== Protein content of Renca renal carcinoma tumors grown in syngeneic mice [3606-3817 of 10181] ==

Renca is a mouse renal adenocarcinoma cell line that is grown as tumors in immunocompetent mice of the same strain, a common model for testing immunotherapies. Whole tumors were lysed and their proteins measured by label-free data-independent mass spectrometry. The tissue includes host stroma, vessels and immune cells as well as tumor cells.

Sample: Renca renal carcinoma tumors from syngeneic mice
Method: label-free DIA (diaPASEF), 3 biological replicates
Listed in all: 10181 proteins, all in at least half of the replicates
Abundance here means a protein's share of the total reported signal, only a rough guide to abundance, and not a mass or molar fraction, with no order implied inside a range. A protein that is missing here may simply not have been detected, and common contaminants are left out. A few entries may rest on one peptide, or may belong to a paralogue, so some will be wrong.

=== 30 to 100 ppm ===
Acox1 (Peroxisomal acyl-coenzyme A oxidase 1); Dock1 (Dedicator of cytokinesis protein 1); Endog (Endonuclease G, mitochondrial); Hdhd2 (Haloacid dehalogenase-like hydrolase domain-containing protein 2); Otud4 (OTU domain-containing protein 4); Pak1 (Serine/threonine-protein kinase PAK 1); Ppie (Peptidyl-prolyl cis-trans isomerase E); Slc27a1 (Long-chain fatty acid transport protein 1); Wdr46 (WD repeat-containing protein 46).

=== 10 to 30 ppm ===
Abcc1 (Multidrug resistance-associated protein 1); Abcg2 (Broad substrate specificity ATP-binding cassette transporter ABCG2); Acad8 (Isobutyryl-CoA dehydrogenase, mitochondrial); Acss3 (Acyl-CoA synthetase short-chain family member 3, mitochondrial); Agap1 (Arf-GAP with GTPase, ANK repeat and PH domain-containing protein 1); Ahctf1 (Protein ELYS); Anapc4 (Anaphase-promoting complex subunit 4); Ank3 (Ankyrin-3); Ankrd17 (Ankyrin repeat domain-containing protein 17); Ankrd40 (Ankyrin repeat domain-containing protein 40); Apcs (Serum amyloid P-component); Arap1 (Arf-GAP with Rho-GAP domain, ANK repeat and PH domain-containing protein 1); Arhgap10 (Rho GTPase-activating protein 10); Arhgap29 (Rho GTPase-activating protein 29); Arih1 (E3 ubiquitin-protein ligase ARIH1); Armc6 (Armadillo repeat-containing protein 6); Ash2l (Set1/Ash2 histone methyltransferase complex subunit ASH2); Atg16l1 (Autophagy-related protein 16-1); Atp6v0a2 (V-type proton ATPase 116 kDa subunit a 2); B4galt1 (Beta-1,4-galactosyltransferase 1); Becn1 (Beclin-1).
Bicd2 (Protein bicaudal D homolog 2); Bnip3 (BCL2/adenovirus E1B 19 kDa protein-interacting protein 3); Brcc3 (Lys-63-specific deubiquitinase BRCC36); Brd4 (Bromodomain-containing protein 4); Btd (Biotinidase); C5 (Complement C5); Ca13 (Carbonic anhydrase 13); Camk1d (Calcium/calmodulin-dependent protein kinase type 1D); Cask (Peripheral plasma membrane protein CASK); Casp9 (Caspase-9); Cav2 (Caveolin-2); Ccdc127 (Coiled-coil domain-containing protein 127); Cd180 (CD180 antigen); Cdc123 (Translation initiation factor eIF2 assembly protein); Cdc73 (Parafibromin); Cenpe (Centromere-associated protein E); Chchd4 (Mitochondrial intermembrane space import and assembly protein 40); Clec10a (C-type lectin domain family 10 member A); Clns1a (Methylosome subunit pICln); Cnot9 (CCR4-NOT transcription complex subunit 9); Cobll1 (Cordon-bleu protein-like 1).
Cog4 (Conserved oligomeric Golgi complex subunit 4); Commd9 (COMM domain-containing protein 9); Coq8b (Atypical kinase COQ8B, mitochondrial); Cpped1 (Serine/threonine-protein phosphatase CPPED1); Cpsf4 (Cleavage and polyadenylation specificity factor subunit 4); Cstf1 (Cleavage stimulation factor subunit 1); Ctsl (Procathepsin L); Dck (Deoxycytidine kinase); Degs1 (Sphingolipid delta(4)-desaturase DES1); Dolpp1 (Dolichyldiphosphatase 1); Dpp9 (Dipeptidyl peptidase 9); Drap1 (Dr1-associated corepressor); Edf1 (Endothelial differentiation-related factor 1); Egln1 (Egl nine homolog 1); Eif2b4 (Translation initiation factor eIF2B subunit delta); Elane (Neutrophil elastase); Epb41l5 (Band 4.1-like protein 5); Epb42 (Protein 4.2); Eri1 (3'-5' exoribonuclease 1); Erlec1 (Endoplasmic reticulum lectin 1); Evl (Ena/VASP-like protein).
Exoc1 (Exocyst complex component 1); Exosc7 (Exosome complex exonuclease RRP42); Extl2 (Exostosin-like 2); Eya3 (Protein phosphatase EYA3); Fan1 (Fanconi-associated nuclease 1); Fastkd2 (FAST kinase domain-containing protein 2, mitochondrial); Fcho2 (F-BAR domain only protein 2); Fdx1 (Adrenodoxin, mitochondrial); Fggy (FGGY carbohydrate kinase domain-containing protein); Fndc3b (Fibronectin type III domain-containing protein 3B); Fntb (Protein farnesyltransferase subunit beta); Gabarap (Gamma-aminobutyric acid receptor-associated protein); Gatad2b (Transcriptional repressor p66-beta); Gch1 (GTP cyclohydrolase 1); Gfap (Glial fibrillary acidic protein); Gla (Alpha-galactosidase A); Glce (D-glucuronyl C5-epimerase); Glmn (Glomulin); Gng10 (Guanine nucleotide-binding protein G(I)/G(S)/G(O) subunit gamma-10); Gnl3 (Guanine nucleotide-binding protein-like 3); Gnptg (N-acetylglucosamine-1-phosphotransferase subunit gamma).
Grk2 (Beta-adrenergic receptor kinase 1); Hdac2 (Histone deacetylase 2); Hip1r (Huntingtin-interacting protein 1-related protein); Hsbp1 (Heat shock factor-binding protein 1); Htra2 (Serine protease HTRA2, mitochondrial); Ighg2a (Immunoglobulin heavy constant gamma 2A); Inpp5k (Inositol polyphosphate 5-phosphatase K); Ints10 (Integrator complex subunit 10); Isy1 (Pre-mRNA-splicing factor ISY1 homolog); Itm2b (Integral membrane protein 2B); Klhdc4 (Kelch domain-containing protein 4); Lpcat1 (Lysophosphatidylcholine acyltransferase 1); Lrp4 (Low-density lipoprotein receptor-related protein 4); Mcmbp (Mini-chromosome maintenance complex-binding protein); Mettl26 (Methyltransferase-like 26); Mfn2 (Mitofusin-2); Mmp9 (Matrix metalloproteinase-9); Mndal (Myeloid cell nuclear differentiation antigen-like protein); Morc3 (MORC family CW-type zinc finger protein 3); Mrpl10 (Large ribosomal subunit protein uL10m); Mrpl27 (Large ribosomal subunit protein bL27m).
Mrpl30 (Large ribosomal subunit protein uL30m); Mrps10 (Small ribosomal subunit protein uS10m); Mrps30 (Large ribosomal subunit protein mL65); Mrtfb (Myocardin-related transcription factor B); mt-Nd2 (NADH-ubiquinone oxidoreductase chain 2); Mtif2 (Translation initiation factor IF-2, mitochondrial); Myo1b (Unconventional myosin-Ib); Myo7a (Unconventional myosin-VIIa); Myo9b (Unconventional myosin-IXb); Nckap1l (Nck-associated protein 1-like); Nefm (Neurofilament medium polypeptide); Nhp2 (H/ACA ribonucleoprotein complex subunit 2); Nmd3 (60S ribosomal export protein NMD3); Nop14 (Nucleolar protein 14); Nudt19 (Acyl-coenzyme A diphosphatase NUDT19); Nutf2 (Nuclear transport factor 2); Oas3 (2'-5'-oligoadenylate synthase 3); Opa3 (Optic atrophy 3 protein homolog); Optn (Optineurin); Ormdl3 (ORM1-like protein 3); P01634 (Ig kappa chain V-V region MOPC 21).
Palld (Palladin); Palm (Paralemmin-1); Parl (Presenilin-associated rhomboid-like protein, mitochondrial); Parp3 (Protein mono-ADP-ribosyltransferase PARP3); Parvb (Beta-parvin); Pbk (Lymphokine-activated killer T-cell-originated protein kinase); Phc2 (Polyhomeotic-like protein 2); Pign (GPI ethanolamine phosphate transferase 1); Pik3c3 (Phosphatidylinositol 3-kinase catalytic subunit type 3); Pkd2 (Polycystin-2); Plk2 (Serine/threonine-protein kinase PLK2); Plxna2 (Plexin-A2); Pnpo (Pyridoxine-5'-phosphate oxidase); Pola2 (DNA polymerase alpha subunit B); Polr1a (DNA-directed RNA polymerase I subunit RPA1); Polr2d (DNA-directed RNA polymerase II subunit RPB4); Ppp2r5c (Serine/threonine-protein phosphatase 2A 56 kDa regulatory subunit gamma isoform); Prkar2a (cAMP-dependent protein kinase type II-alpha regulatory subunit); Prpf38b (Pre-mRNA-splicing factor 38B); Prrc2a (Protein PRRC2A); Prrc2c (Protein PRRC2C).
Pten (Phosphatidylinositol 3,4,5-trisphosphate 3-phosphatase and dual-specificity protein phosphatase PTEN); Pum1 (Pumilio homolog 1); Pwp2 (Periodic tryptophan protein 2 homolog); Rabep1 (Rab GTPase-binding effector protein 1); Rabgap1 (Rab GTPase-activating protein 1); Rasa3 (Ras GTPase-activating protein 3); Rasgrp2 (RAS guanyl-releasing protein 2); Rbm42 (RNA-binding protein 42); Rbm47 (RNA-binding protein 47); Rmc1 (Regulator of MON1-CCZ1 complex); Rnf14 (E3 ubiquitin-protein ligase RNF14); Rnf40 (E3 ubiquitin-protein ligase BRE1B); Rps6ka1 (Ribosomal protein S6 kinase alpha-1); Rufy3 (Protein RUFY3); Rwdd1 (RWD domain-containing protein 1); Scd2 (Stearoyl-CoA desaturase 2); Scyl1 (N-terminal kinase-like protein); Sec16a (Protein transport protein Sec16A); Sec24a (Protein transport protein Sec24A); Slc22a16 (Solute carrier family 22 member 16); Slc30a9 (Proton-coupled zinc antiporter SLC30A9, mitochondrial).
Slc35e1 (Solute carrier family 35 member E1); Slc66a3 (Solute carrier family 66 member 3); Snf8 (Vacuolar-sorting protein SNF8); Sord (Sorbitol dehydrogenase); Srp19 (Signal recognition particle 19 kDa protein); Stard3nl (STARD3 N-terminal-like protein); Stx3 (Syntaxin-3); Sumf1 (Formylglycine-generating enzyme); Synj1 (Synaptojanin-1); Taok3 (Serine/threonine-protein kinase TAO3); Tekt4 (Tektin-4); Tfip11 (Tuftelin-interacting protein 11); Thbs3 (Thrombospondin-3); Thoc5 (THO complex subunit 5 homolog); Tjp2 (Tight junction protein 2); Tktl1 (Transketolase-like protein 1); Tmem126b (Complex I assembly factor TMEM126B, mitochondrial); Tom1l2 (TOM1-like protein 2); Trappc12 (Trafficking protein particle complex subunit 12); Trex1 (Three-prime repair exonuclease 1); Trip13 (Pachytene checkpoint protein 2 homolog).
Trmt11 (tRNA (guanine(10)-N(2))-methyltransferase TRMT11); Ube2o ((E3-independent) E2 ubiquitin-conjugating enzyme UBE2O); Utp15 (U3 small nucleolar RNA-associated protein 15 homolog); Vcpip1 (Deubiquitinating protein VCPIP1); Vps53 (Vacuolar protein sorting-associated protein 53 homolog); Vsig10 (V-set and immunoglobulin domain-containing protein 10); Wbp11 (WW domain-binding protein 11); Wdr48 (WD repeat-containing protein 48); Wwp1 (NEDD4-like E3 ubiquitin-protein ligase WWP1); Xpo4 (Exportin-4); Xrcc1 (DNA repair protein XRCC1); Ydjc (Carbohydrate deacetylase); Zfpl1 (Zinc finger protein-like 1); Zftraf1 (Zinc finger TRAF-type-containing protein 1).